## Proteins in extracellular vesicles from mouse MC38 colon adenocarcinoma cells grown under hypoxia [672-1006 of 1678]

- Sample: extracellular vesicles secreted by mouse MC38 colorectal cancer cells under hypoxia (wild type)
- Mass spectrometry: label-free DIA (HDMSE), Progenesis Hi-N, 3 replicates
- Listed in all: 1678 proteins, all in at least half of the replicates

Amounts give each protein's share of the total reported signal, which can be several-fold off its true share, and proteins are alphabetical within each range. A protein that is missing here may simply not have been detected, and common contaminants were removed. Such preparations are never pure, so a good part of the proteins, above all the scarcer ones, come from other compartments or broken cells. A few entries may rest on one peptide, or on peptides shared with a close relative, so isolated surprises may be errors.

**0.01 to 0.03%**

| gene | accession | name | usual location |
| --- | --- | --- | --- |
| Abraxas2 | Q3TCJ1 | BRISC complex subunit Abraxas 2 | cytoplasm and nucleus |
| Acin1 | Q9JIX8 | Apoptotic chromatin condensation inducer in the nucleus | nucleus and nucleoplasm |
| Actbl2 | Q8BFZ3 | Beta-actin-like protein 2 | cytoplasm and cytoskeleton |
| Actn2 | Q9JI91 | Alpha-actinin-2 | cytoplasm and myofibril |
| Acy1 | Q99JW2 | Aminoacylase-1 | cytoplasm |
| Agfg1 | Q8K2K6 | Arf-GAP domain and FG repeat-containing protein 1 | nucleus and cytoplasmic vesicle |
| Ak7 | Q9D2H2 | Adenylate kinase 7 | cytoplasm and cytosol |
| Alcam | Q61490 | CD166 antigen | cell membrane and cell projection |
| Aldh1l2 | Q8K009 | Mitochondrial 10-formyltetrahydrofolate dehydrogenase | mitochondrion |
| Aldoc | P05063 | Fructose-bisphosphate aldolase C |  |
| Amdhd2 | Q8JZV7 | N-acetylglucosamine-6-phosphate deacetylase |  |
| Ankhd1 | Ankhd1 |  |  |
| Anxa4 | P97429 | Annexin A4 | zymogen granule membrane |
| Anxa5 | P48036 | Annexin A5 |  |
| Ap1g1 | P22892 | AP-1 complex subunit gamma-1 | Golgi and cytoplasmic vesicle |
| Ap1m2 | Q9WVP1 | AP-1 complex subunit mu-2 | Golgi and cytoplasmic vesicle |
| Ap2a2 | P17427 | AP-2 complex subunit alpha-2 | cell membrane and membrane |
| Apex1 | P28352 | DNA repair nuclease/redox regulator APEX1 | nucleus and nucleolus |
| Aprt | P08030 | Adenine phosphoribosyltransferase | cytoplasm |
| Arcn1 | Q5XJY5 | Coatomer subunit delta | cytoplasm and Golgi |
| Arhgap29 | Q8CGF1 | Rho GTPase-activating protein 29 |  |
| Arhgef11 | Arhgef11 |  |  |
| Arl16 | Arl16 |  |  |
| Arpc2 | Q9CVB6 | Actin-related protein 2/3 complex subunit 2 | cytoplasm and cytoskeleton |
| Arpc5l | Q9D898 | Actin-related protein 2/3 complex subunit 5-like protein | cytoplasm and cytoskeleton |
| Arrdc1 | Q99KN1 | Arrestin domain-containing protein 1 | cell membrane |
| Asah1 | Q9WV54 | Acid ceramidase | lysosome and secreted |
| Asap2 | Q7SIG6 | Arf-GAP with SH3 domain, ANK repeat and PH domain-containing protein 2 | cytoplasm and Golgi |
| Atp6v1d | P57746 | V-type proton ATPase subunit D | membrane and cytoplasmic vesicle |
| Atp6v1f | Q9D1K2 | V-type proton ATPase subunit F | cytoplasmic vesicle and secretory vesicle |
| Bag5 | Q8CI32 | BAG family molecular chaperone regulator 5 |  |
| Bag6 | Q9Z1R2 | Large proline-rich protein BAG6 | cytoplasm and cytosol |
| Banf1 | O54962 | Barrier-to-autointegration factor | nucleus and chromosome |
| Bdp1 | Q571C7 | Transcription factor TFIIIB component B'' homolog | nucleus |
| Bpnt2 | Q80V26 | Golgi-resident adenosine 3',5'-bisphosphate 3'-phosphatase | Golgi |
| Brd2 | Q7JJ13 | Bromodomain-containing protein 2 | nucleus and chromosome |
| Btf3 | Q64152 | Transcription factor BTF3 | cytoplasm and nucleus |
| C4b | P01029 | Complement C4-B | secreted and cell surface |
| Cachd1 | Q6PDJ1 | VWFA and cache domain-containing protein 1 | membrane |
| Cacna1a | P97445 | Voltage-dependent P/Q-type calcium channel subunit alpha-1A | cell membrane |
| Capn1 | O35350 | Calpain-1 catalytic subunit | cytoplasm and cell membrane |
| Capzb | P47757 | F-actin-capping protein subunit beta | cytoplasm and cytoskeleton |
| Carm1 | Q9WVG6 | Histone-arginine methyltransferase CARM1 | nucleus and cytoplasm |
| Cavin2 | Q63918 | Caveolae-associated protein 2 | cytoplasm and cytosol |
| Cbr1 | P48758 | Carbonyl reductase [NADPH] 1 | cytoplasm |
| Ccdc175 | E9PVB3 | Coiled-coil domain-containing protein 175 |  |
| Ccdc33 | Q3ULW6 | Coiled-coil domain-containing protein 33 |  |
| Ccdc63 | Q8CDV6 | Coiled-coil domain-containing protein 63 |  |
| Ccdc65 | Q8VHI7 | Dynein regulatory complex subunit 2 | cytoplasm and cytoskeleton |
| Cd151 | O35566 | CD151 antigen | cell membrane |
| Cd44 | P15379 | CD44 antigen | cell membrane and cell projection |
| Cdk1 | P11440 | Cyclin-dependent kinase 1 | nucleus and cytoplasm |
| Cdk12 | Q14AX6 | Cyclin-dependent kinase 12 | nucleus |
| Celsr3 | Q91ZI0 | Cadherin EGF LAG seven-pass G-type receptor 3 | cell membrane |
| Cep350 | E9Q309 | Centrosome-associated protein 350 | cytoplasm and cytoskeleton |
| Cgref1 | Q8R1U2 | Cell growth regulator with EF hand domain protein 1 | secreted |
| Chmp1b1 | Q99LU0 | Charged multivesicular body protein 1B1 | cytoplasm and cytosol |
| Chmp2a | Q9DB34 | Charged multivesicular body protein 2a | late endosome membrane and cytoplasm |
| Chst15 | Q91XQ5 | Carbohydrate sulfotransferase 15 | Golgi |
| Ckmt1 | P30275 | Creatine kinase U-type, mitochondrial | mitochondrion |
| Clasp2 | Q8BRT1 | CLIP-associating protein 2 | cytoplasm and cytoskeleton |
| Clic4 | Q9QYB1 | Chloride intracellular channel protein 4 | cytoplasm and cytoskeleton |
| Col7a1 | Q63870 | Collagen alpha-1(VII) chain | secreted and extracellular space |
| Cops7a | Q9CZ04 | COP9 signalosome complex subunit 7a | cytoplasm and nucleus |
| Cpne3 | Q8BT60 | Copine-3 | nucleus and cytoplasm |
| Crlf3 | Q9Z2L7 | Cytokine receptor-like factor 3 | cytoplasm |
| Crocc2 | F6XLV1 | Ciliary rootlet coiled-coil protein 2 |  |
| Cs | Q9CZU6 | Citrate synthase, mitochondrial | mitochondrion |
| Csnk2a1 | Q60737 | Casein kinase II subunit alpha | nucleus |
| Csnk2b | P67871 | Casein kinase II subunit beta | nucleus |
| Cth | Q8VCN5 | Cystathionine gamma-lyase | cytoplasm |
| Ctnna1 | P26231 | Catenin alpha-1 | cytoplasm and cytoskeleton |
| Ctnnd1 | P30999 | Catenin delta-1 | cell junction and adherens junction |
| Cyfip2 | Q5SQX6 | Cytoplasmic FMR1-interacting protein 2 | cytoplasm and nucleus |
| Dag1 | Q62165 | Dystroglycan 1 | secreted and extracellular space |
| Dctpp1 | Q9QY93 | dCTP pyrophosphatase 1 | cytoplasm and cytosol |
| Ddx17 | Q501J6 | Probable ATP-dependent RNA helicase DDX17 | nucleus and nucleolus |
| Ddx43 | Ddx43 |  |  |
| Dicer1 | Q8R418 | Endoribonuclease Dicer | cytoplasm |
| Dip2c | Dip2c |  |  |
| Dlg1 | Q811D0 | Disks large homolog 1 | cell membrane and basolateral cell membrane |
| Dnah8 | Q91XQ0 | Dynein axonemal heavy chain 8 | cytoplasm and cytoskeleton |
| Dnaja1 | P63037 | DnaJ homolog subfamily A member 1 | membrane and cytoplasm |
| Dpysl3 | Q62188 | Dihydropyrimidinase-related protein 3 | cytoplasm and cell projection |
| Drg1 | P32233 | Developmentally-regulated GTP-binding protein 1 | nucleus and cytoplasm |
| Dsg2 | O55111 | Desmoglein-2 | cell membrane and cell junction |
| Dstn | Q9R0P5 | Destrin |  |
| Dync2h1 | Q45VK7 | Cytoplasmic dynein 2 heavy chain 1 | cytoplasm and cytoskeleton |
| Ears2 | Q9CXJ1 | Nondiscriminating glutamyl-tRNA synthetase EARS2, mitochondrial | mitochondrion |
| Ece1 | Q4PZA2 | Endothelin-converting enzyme 1 | cell membrane |
| Egfr | Q01279 | Epidermal growth factor receptor | cell membrane and endoplasmic reticulum |
| Ehd4 | Q9EQP2 | EH domain-containing protein 4 | early endosome membrane and recycling endosome membrane |
| Eif3g | Q9Z1D1 | Eukaryotic translation initiation factor 3 subunit G | cytoplasm and nucleus |
| Eif3h | Q91WK2 | Eukaryotic translation initiation factor 3 subunit H | cytoplasm |
| Eif4g1 | Q6NZJ6 | Eukaryotic translation initiation factor 4 gamma 1 | cytoplasm and nucleus |
| Eif6 | O55135 | Eukaryotic translation initiation factor 6 | cytoplasm and nucleus |
| Eno2 | P17183 | Gamma-enolase | cytoplasm and cell membrane |
| Epha2 | Q03145 | Ephrin type-A receptor 2 | cell membrane and cell projection |
| Erbin | Q80TH2 | Erbin | cell junction and hemidesmosome |
| Esyt1 | Q3U7R1 | Extended synaptotagmin-1 | endoplasmic reticulum and cell membrane |
| Ext1 | P97464 | Exostosin-1 | Golgi and endoplasmic reticulum |
| Ext2 | P70428 | Exostosin-2 | Golgi and endoplasmic reticulum |
| Ezr | P26040 | Ezrin | apical cell membrane and cell projection |
| Fcn2 | O70497 | Ficolin-2 | secreted |
| Fgfbp1 | O70514 | Fibroblast growth factor-binding protein 1 | secreted and extracellular space |
| Fkbp4 | P30416 | Peptidyl-prolyl cis-trans isomerase FKBP4 | cytoplasm and cytosol |
| Fnta | Q61239 | Protein farnesyltransferase/geranylgeranyltransferase type-1 subunit alpha |  |
| Frmd4a | Q8BIE6 | FERM domain-containing protein 4A | cytoplasm and cytoskeleton |
| G3bp1 | P97855 | Ras GTPase-activating protein-binding protein 1 | cytoplasm and cytosol |
| G3bp2 | P97379 | Ras GTPase-activating protein-binding protein 2 | cytoplasm and stress granule |
| Gart | Q64737 | Trifunctional purine biosynthetic protein adenosine-3 |  |
| Gbf1 | Q6DFZ1 | Golgi-specific brefeldin A-resistance guanine nucleotide exchange factor 1 | Golgi and endoplasmic reticulum |
| Gdi1 | P50396 | Rab GDP dissociation inhibitor alpha | cytoplasm and Golgi |
| Ggt1 | Q60928 | Glutathione hydrolase 1 proenzyme | cell membrane |
| Glrx3 | Q9CQM9 | Glutaredoxin-3 | cytoplasm and cytosol |
| Gnai2 | P08752 | Guanine nucleotide-binding protein G(i) subunit alpha-2 | cytoplasm and cytoskeleton |
| Gnai3 | Q9DC51 | Guanine nucleotide-binding protein G(i) subunit alpha-3 | cytoplasm and cell membrane |
| Gnas | Gnas |  |  |
| Gnpda2 | Q9CRC9 | Glucosamine-6-phosphate deaminase 2 | cytoplasm |
| Gpc4 | P51655 | Glypican-4 | cell membrane and secreted |
| Gphn | Q8BUV3 | Gephyrin | postsynaptic cell membrane and cell membrane |
| Gpx2 | Q9JHC0 | Glutathione peroxidase 2 | cytoplasm and cytosol |
| Gstm1 | P10649 | Glutathione S-transferase Mu 1 | cytoplasm |
| Gstm4 | Q8R5I6 | Glutathione S-transferase Mu 4 | cytoplasm |
| Gstm5 | P48774 | Glutathione S-transferase Mu 5 | cytoplasm |
| H2ac21 | Q64522 | Histone H2A type 2-B | nucleus and chromosome |
| Hectd4 | Hectd4 |  |  |
| Herc2 | Q4U2R1 | E3 ubiquitin-protein ligase HERC2 | cytoplasm and cytoskeleton |
| Hexb | P20060 | Beta-hexosaminidase subunit beta | lysosome and cytoplasmic vesicle |
| Hic2 | Q9JLZ6 | Hypermethylated in cancer 2 protein | nucleus |
| Hmgcs1 | Q8JZK9 | Hydroxymethylglutaryl-CoA synthase, cytoplasmic | cytoplasm |
| Hnrnpk | P61979 | Heterogeneous nuclear ribonucleoprotein K | cytoplasm and nucleus |
| Hsf3 | D0VYS2 | Heat shock factor protein 3 | cytoplasm and nucleus |
| Hspa12a | Q8K0U4 | Heat shock 70 kDa protein 12A | cytoplasm and nucleus |
| Hspa2 | P17156 | Heat shock-related 70 kDa protein 2 | cytoplasm and cytoskeleton |
| Hspbap1 | Q8BK58 | HSPB1-associated protein 1 | cytoplasm |
| Hspe1 | Q64433 | 10 kDa heat shock protein, mitochondrial | mitochondrion |
| Ifitm3 | Q9CQW9 | Interferon-induced transmembrane protein 3 | cell membrane and late endosome membrane |
| Igsf3 | Q6ZQA6 | Immunoglobulin superfamily member 3 | membrane |
| Impdh2 | P24547 | Inosine-5'-monophosphate dehydrogenase 2 | cytoplasm and nucleus |
| Inca1 | Q6PKN7 | Protein INCA1 | nucleus and cytoplasm |
| Itga6 | Q61739 | Integrin alpha-6 | cell membrane |
| Itgb4 | A2A863 | Integrin beta-4 | cell membrane and cell junction |
| Jakmip3 | Q5DTN8 | Janus kinase and microtubule-interacting protein 3 | Golgi |
| Jup | Q02257 | Junction plakoglobin | cell junction and adherens junction |
| Kdm3b | Q6ZPY7 | Lysine-specific demethylase 3B | nucleus |
| Kif23 | E9Q5G3 | Kinesin-like protein KIF23 | nucleus and cytoplasm |
| Kif3b | Q61771 | Kinesin-like protein KIF3B | cytoplasm and cytoskeleton |
| Krt19 | P19001 | Keratin, type I cytoskeletal 19 |  |
| Lamb2 | Q61292 | Laminin subunit beta-2 | secreted and extracellular space |
| Lamb3 | Q61087 | Laminin subunit beta-3 | secreted and extracellular space |
| Lamp1 | P11438 | Lysosome-associated membrane glycoprotein 1 | lysosome and endosome membrane |
| Lkaaear1 | Q8BIG2 | Protein LKAAEAR1 |  |
| Lrba | Q9ESE1 | Lipopolysaccharide-responsive and beige-like anchor protein | cell membrane and endoplasmic reticulum |
| Lrrfip1 | Q3UZ39 | Leucine-rich repeat flightless-interacting protein 1 | nucleus and cytoplasm |
| Lsm4 | Q9QXA5 | U6 snRNA-associated Sm-like protein LSm4 | nucleus |
| Lta4h | P24527 | Leukotriene A-4 hydrolase | cytoplasm |
| Map2k6 | P70236 | Dual specificity mitogen-activated protein kinase kinase 6 | nucleus and cytoplasm |
| Marcks | P26645 | Myristoylated alanine-rich C-kinase substrate | cell membrane and cytoplasm |
| Mat2b | Q99LB6 | Methionine adenosyltransferase 2 subunit beta |  |
| Mcam | Q8R2Y2 | Cell surface glycoprotein MUC18 | membrane |
| Mecr | Q9DCS3 | Enoyl-[acyl-carrier-protein] reductase, mitochondrial | mitochondrion |
| Mgat5 | Q8R4G6 | Alpha-1,6-mannosylglycoprotein 6-beta-N-acetylglucosaminyltransferase A | Golgi and perikaryon |
| Mmp21 | Q8K3F2 | Matrix metalloproteinase-21 | secreted |
| Msn | P26041 | Moesin | cell membrane and cytoplasm |
| Mtap | Q9CQ65 | S-methyl-5'-thioadenosine phosphorylase | cytoplasm and nucleus |
| Mtcl2 | E1U8D0 | Microtubule cross-linking factor 2 | secreted and cytoplasm |
| Mthfd1 | Q922D8 | C-1-tetrahydrofolate synthase, cytoplasmic | cytoplasm |
| Mtpn | P62774 | Myotrophin | cytoplasm and nucleus |
| Mtrex | Q9CZU3 | Exosome RNA helicase MTR4 | nucleus and nucleoplasm |
| Mtrf1l | Q8BJU9 | Peptide chain release factor 1-like, mitochondrial | mitochondrion |
| Mybbp1a | Q7TPV4 | Myb-binding protein 1A | nucleus and nucleolus |
| Myg1 | Q9JK81 | MYG1 exonuclease | nucleus and nucleoplasm |
| Myl6b | Q8CI43 | Myosin light chain 6B |  |
| Myo15a | Q9QZZ4 | Unconventional myosin-XV | cell projection and stereocilium |
| Myo1f | P70248 | Unconventional myosin-If |  |
| Myo9a | Q8C170 | Unconventional myosin-IXa | membrane and cytoplasm |
| Naa10 | Q9QY36 | N-alpha-acetyltransferase 10 | cytoplasm and nucleus |
| Naa20 | P61600 | N-alpha-acetyltransferase 20 | cytoplasm and nucleus |
| Naglu | Naglu |  |  |
| Ndrg1 | Q62433 | Protein NDRG1 | cytoplasm and cytosol |
| Nherf1 | P70441 | Na(+)/H(+) exchange regulatory cofactor NHE-RF1 | cytoplasm and apical cell membrane |
| Nhp2 | Q9CRB2 | H/ACA ribonucleoprotein complex subunit 2 | nucleus and nucleolus |
| Nlrp9b | Q66X22 | NACHT, LRR and PYD domains-containing protein 9B | cytoplasm and inflammasome |
| Nop2 | Q922K7 | 28S rRNA (cytosine-C(5))-methyltransferase | nucleus and nucleolus |
| Npm3 | Q9CPP0 | Nucleoplasmin-3 | nucleus and nucleolus |
| Nptx1 | Q62443 | Neuronal pentraxin-1 | secreted and cytoplasmic vesicle |
| Nsun2 | Q1HFZ0 | RNA cytosine C(5)-methyltransferase NSUN2 | nucleus and nucleolus |
| Nudc | O35685 | Nuclear migration protein nudC | cytoplasm and cytoskeleton |
| Nudcd1 | Q6PIP5 | NudC domain-containing protein 1 | cytoplasm and nucleus |
| Obscn | A2AAJ9 | Obscurin | cytoplasm and myofibril |
| Osbp | Q3B7Z2 | Oxysterol-binding protein 1 | cytoplasm and cytosol |
| Osbpl3 | Q9DBS9 | Oxysterol-binding protein-related protein 3 | endoplasmic reticulum and cytoplasm |
| Otub1 | Q7TQI3 | Ubiquitin thioesterase OTUB1 | cytoplasm |
| Pabpc5 | Pabpc5 |  |  |
| Paf1 | Q8K2T8 | RNA polymerase II-associated factor 1 homolog | nucleus |
| Pafah1b2 | Q61206 | Platelet-activating factor acetylhydrolase IB subunit alpha2 | cytoplasm |
| Pcdh1 | Pcdh1 |  |  |
| Pcdh7 | Pcdh7 |  |  |
| Pck2 | Q8BH04 | Phosphoenolpyruvate carboxykinase [GTP], mitochondrial | mitochondrion |
| Pcnt | P48725 | Pericentrin | cytoplasm and cytoskeleton |
| Pdia3 | P27773 | Protein disulfide-isomerase A3 | endoplasmic reticulum and melanosome |
| Penk | P22005 | Proenkephalin-A | cytoplasmic vesicle and secretory vesicle |
| Pepd | Q11136 | Xaa-Pro dipeptidase |  |
| Pfdn2 | O70591 | Prefoldin subunit 2 | nucleus and cytoplasm |
| Pgk2 | P09041 | Phosphoglycerate kinase 2 | cytoplasm |
| Pgm1 | Q9D0F9 | Phosphoglucomutase-1 | cytoplasm |
| Pgp | Q8CHP8 | Glycerol-3-phosphate phosphatase |  |
| Phyh | O35386 | Phytanoyl-CoA dioxygenase, peroxisomal | peroxisome |
| Piezo2 | Q8CD54 | Piezo-type mechanosensitive ion channel component 2 | cell membrane |
| Pik3c2b | Pik3c2b |  |  |
| Pik3cd | O35904 | Phosphatidylinositol 4,5-bisphosphate 3-kinase catalytic subunit delta isoform | cytoplasm |
| Pklr | P53657 | Pyruvate kinase PKLR |  |
| Plch1 | Q4KWH5 | 1-phosphatidylinositol 4,5-bisphosphate phosphodiesterase eta-1 | cytoplasm and membrane |
| Plxnb2 | B2RXS4 | Plexin-B2 | cell membrane |
| Pop1 | Pop1 |  |  |
| Ppa1 | Q9D819 | Inorganic pyrophosphatase | cytoplasm |
| Ppat | Q8CIH9 | Amidophosphoribosyltransferase |  |
| Prcp | Q7TMR0 | Lysosomal Pro-X carboxypeptidase | lysosome |
| Prdm15 | E9Q8T2 | PR domain zinc finger protein 15 | nucleus |
| Prdx2 | Q61171 | Peroxiredoxin-2 | cytoplasm |
| Prdx4 | O08807 | Peroxiredoxin-4 | cytoplasm and endoplasmic reticulum |
| Prkg1 | P0C605 | cGMP-dependent protein kinase 1 | cytoplasm |
| Prpf19 | Q99KP6 | Pre-mRNA-processing factor 19 | nucleus and nucleoplasm |
| Prune1 | Q8BIW1 | Exopolyphosphatase PRUNE1 | cytoplasm and nucleus |
| Psmc1 | P62192 | 26S proteasome regulatory subunit 4 | cytoplasm and nucleus |
| Psmc5 | P62196 | 26S proteasome regulatory subunit 8 | cytoplasm and nucleus |
| Psmd5 | Q8BJY1 | 26S proteasome non-ATPase regulatory subunit 5 |  |
| Qtrt2 | B8ZXI1 | Queuine tRNA-ribosyltransferase accessory subunit 2 | cytoplasm and mitochondrion |
| Rab10 | P61027 | Ras-related protein Rab-10 | cytoplasmic vesicle membrane and Golgi |
| Rab3gap1 | Q80UJ7 | Rab3 GTPase-activating protein catalytic subunit | cytoplasm and endoplasmic reticulum |
| Rab5c | P35278 | Ras-related protein Rab-5C | cell membrane and early endosome membrane |
| Rab8a | P55258 | Ras-related protein Rab-8A | cell membrane and Golgi |
| Rabggta | Q9JHK4 | Geranylgeranyl transferase type-2 subunit alpha |  |
| Rac1 | P63001 | Ras-related C3 botulinum toxin substrate 1 | cell membrane and melanosome |
| Ralb | Q9JIW9 | Ras-related protein Ral-B | cell membrane and midbody |
| Ranbp1 | P34022 | Ran-specific GTPase-activating protein |  |
| Rangap1 | P46061 | Ran GTPase-activating protein 1 | cytoplasm and nucleus |
| Rars1 | Q9D0I9 | Arginine--tRNA ligase, cytoplasmic | cytoplasm and cytosol |
| Rasa3 | Q60790 | Ras GTPase-activating protein 3 |  |
| Rbm15 | Q0VBL3 | RNA-binding protein 15 | nucleus and nucleoplasm |
| Rcc2 | Q8BK67 | Protein RCC2 | nucleus and nucleolus |
| Rgn | Q64374 | Regucalcin | cytoplasm |
| Rgsl1 | Rgsl1 |  |  |
| Robo2 | Q7TPD3 | Roundabout homolog 2 | membrane |
| Rock1 | P70335 | Rho-associated protein kinase 1 | cytoplasm and cytoskeleton |
| Rpia | P47968 | Ribose-5-phosphate isomerase |  |
| Rpl13a | P19253 | Large ribosomal subunit protein uL13 | cytoplasm |
| Rpl14 | Q9CR57 | Large ribosomal subunit protein eL14 | cytoplasm |
| Rpl21 | O09167 | Large ribosomal subunit protein eL21 | cytoplasm and cytosol |
| Rpl27 | P61358 | Large ribosomal subunit protein eL27 | cytoplasm and cytosol |
| Rpl29 | P47915 | Large ribosomal subunit protein eL29 | cytoplasm |
| Rpl36 | P47964 | Large ribosomal subunit protein eL36 | cytoplasm and cytosol |
| Rpl8 | P62918 | Large ribosomal subunit protein uL2 | cytoplasm |
| Rps11 | P62281 | Small ribosomal subunit protein uS17 | cytoplasm and nucleus |
| Rps26 | P62855 | Small ribosomal subunit protein eS26 | cytoplasm and cytosol |
| Rps27l | Q6ZWY3 | Small ribosomal subunit protein eS27-like |  |
| Rps8 | P62242 | Small ribosomal subunit protein eS8 | cytoplasm and membrane |
| Rrbp1 | Q99PL5 | Ribosome-binding protein 1 | endoplasmic reticulum |
| Rtn4 | Q99P72 | Reticulon-4 | endoplasmic reticulum and cell membrane |
| Safb2 | Q80YR5 | Scaffold attachment factor B2 | cytoplasm and nucleus |
| Sec23b | Q9D662 | Protein transport protein Sec23B | cytoplasmic vesicle and copii-coated vesicle membrane |
| Serbp1 | Q9CY58 | SERPINE1 mRNA-binding protein 1 | cytoplasm and nucleus |
| Serpinb5 | P70124 | Serpin B5 | secreted and extracellular space |
| Sf3b6 | P59708 | Splicing factor 3B subunit 6 | nucleus |
| Sh3gl1 | Q62419 | Endophilin-A2 | cytoplasm and early endosome membrane |
| Sh3glb2 | Q8R3V5 | Endophilin-B2 | cytoplasm |
| Shmt1 | P50431 | Serine hydroxymethyltransferase, cytosolic | cytoplasm |
| Sil1 | Q9EPK6 | Nucleotide exchange factor SIL1 | endoplasmic reticulum |
| Sipa1l1 | Q8C0T5 | Signal-induced proliferation-associated 1-like protein 1 | cytoplasm and cytoskeleton |
| Skint5 | A7XUY5 | Selection and upkeep of intraepithelial T-cells protein 5 | membrane |
| Slc1a5 | P51912 | Neutral amino acid transporter B(0) | cell membrane and melanosome |
| Slc35f2 | Q7TML3 | Solute carrier family 35 member F2 | membrane |
| Slc38a2 | Q8CFE6 | Sodium-coupled neutral amino acid symporter 2 | cell membrane |
| Slc39a10 | Q6P5F6 | Zinc transporter ZIP10 | cell membrane and apical cell membrane |
| Slc44a1 | Q6X893 | Choline transporter-like protein 1 | cell membrane and mitochondrion |
| Slc7a1 | Q09143 | High affinity cationic amino acid transporter 1 | cell membrane |
| Slc7a11 | Q9WTR6 | Cystine/glutamate transporter | cell membrane and cell projection |
| Slc7a5 | Q9Z127 | Large neutral amino acids transporter small subunit 1 | apical cell membrane and cell membrane |
| Smarcad1 | Q04692 | SWI/SNF-related matrix-associated actin-dependent regulator of chromatin subfamily A containing DEAD/H box 1 | nucleus and chromosome |
| Snd1 | Q78PY7 | Staphylococcal nuclease domain-containing protein 1 | cytoplasm and nucleus |
| Snrpa | Q62189 | U1 small nuclear ribonucleoprotein A | nucleus |
| Snrpa1 | P57784 | U2 small nuclear ribonucleoprotein A' | nucleus |
| Spag9 | Q58A65 | C-Jun-amino-terminal kinase-interacting protein 4 | cytoplasm and perinuclear region |
| Srsf2 | Q62093 | Serine/arginine-rich splicing factor 2 | nucleus and nucleoplasm |
| Ssb | P32067 | Lupus La protein homolog | nucleus |
| Ssbp1 | Q9CYR0 | Single-stranded DNA-binding protein, mitochondrial | mitochondrion |
| Ssrp1 | Q08943 | FACT complex subunit SSRP1 | nucleus and chromosome |
| St14 | P56677 | Suppressor of tumorigenicity 14 protein homolog | membrane |
| St3gal3 | P97325 | CMP-N-acetylneuraminate-beta-1,4-galactoside alpha-2,3-sialyltransferase | membrane and Golgi |
| Stam2 | O88811 | Signal transducing adapter molecule 2 | cytoplasm and early endosome membrane |
| Strbp | Q91WM1 | Spermatid perinuclear RNA-binding protein | cytoplasm and cytoskeleton |
| Stx18 | Q8VDS8 | Syntaxin-18 | endoplasmic reticulum and Golgi |
| Sycp1 | Q62209 | Synaptonemal complex protein 1 | nucleus and chromosome |
| Syde2 | Syde2 |  |  |
| Synrg | Q5SV85 | Synergin gamma | cytoplasm and cytosol |
| Tagln2 | Q9WVA4 | Transgelin-2 |  |
| Talpid3 | E9PV87 | Protein TALPID3 | cytoplasm and cytoskeleton |
| Tbcd | Q8BYA0 | Tubulin-specific chaperone D | cell junction and tight junction |
| Tenm3 | Q9WTS6 | Teneurin-3 | cell membrane and cell projection |
| Tent5b | Q8C152 | Terminal nucleotidyltransferase 5B | cytoplasm and nucleus |
| Thumpd1 | Q99J36 | THUMP domain-containing protein 1 |  |
| Timm29 | Q8BGX2 | Mitochondrial import inner membrane translocase subunit Tim29 | mitochondrion |
| Tinagl1 | Q99JR5 | Tubulointerstitial nephritis antigen-like | secreted |
| Tjp2 | Q9Z0U1 | Tight junction protein 2 | cell junction and adherens junction |
| Tln1 | P26039 | Talin-1 | cell projection and ruffle membrane |
| Tmc5 | Q32NZ6 | Transmembrane channel-like protein 5 | membrane |
| Tmem132a | Q922P8 | Transmembrane protein 132A | Golgi and endoplasmic reticulum |
| Tmod2 | Q9JKK7 | Tropomodulin-2 | cytoplasm and cytoskeleton |
| Tox2 | Tox2 |  |  |
| Tpd52l2 | Q9CYZ2 | Tumor protein D54 |  |
| Trim17 | Q7TPM3 | E3 ubiquitin-protein ligase TRIM17 | cytoplasm and lysosome |
| Trmt1 | Q3TX08 | tRNA (guanine(26)-N(2))-dimethyltransferase | mitochondrion and nucleus |
| Trrap | Q80YV3 | Transformation/transcription domain-associated protein | nucleus |
| Tspan14 | Q8QZY6 | Tetraspanin-14 | cell membrane |
| Tubb4a | Q9D6F9 | Tubulin beta-4A chain | cytoplasm and cytoskeleton |
| Ubac1 | Q8VDI7 | Ubiquitin-associated domain-containing protein 1 | cytoplasm |
| Ube2v1 | Q9CZY3 | Ubiquitin-conjugating enzyme E2 variant 1 | nucleus |
| Uggt2 | Uggt2 |  |  |
| Urb2 | Urb2 |  |  |
| Uso1 | Q9Z1Z0 | General vesicular transport factor p115 | cytoplasm and cytosol |
| Utp14a | Q640M1 | U3 small nucleolar RNA-associated protein 14 homolog A | nucleus and nucleolus |
| Vars1 | Q9Z1Q9 | Valine--tRNA ligase |  |
| Vldlr | P98156 | Very low-density lipoprotein receptor | membrane and clathrin-coated pit |
| Vps37b | Q8R0J7 | Vacuolar protein sorting-associated protein 37B | late endosome membrane |
| Vwa5a | Q99KC8 | von Willebrand factor A domain-containing protein 5A |  |
| Wars1 | P32921 | Tryptophan--tRNA ligase, cytoplasmic | cytoplasm |
| Washc4 | Q3UMB9 | WASH complex subunit 4 | early endosome |
| Wdr1 | O88342 | WD repeat-containing protein 1 | cytoplasm and cytoskeleton |
| Wtap | Q9ER69 | Pre-mRNA-splicing regulator WTAP | nucleus and nucleoplasm |
| Xrcc6 | P23475 | X-ray repair cross-complementing protein 6 | nucleus and chromosome |
| Xrn2 | Q9DBR1 | 5'-3' exoribonuclease 2 | nucleus and nucleolus |
| Ythdc2 | B2RR83 | 3'-5' RNA helicase YTHDC2 | cytoplasm and perinuclear region |
| Zfp407 | Zfp407 |  |  |
| Znrd2 | P56873 | Protein ZNRD2 | cytoplasm |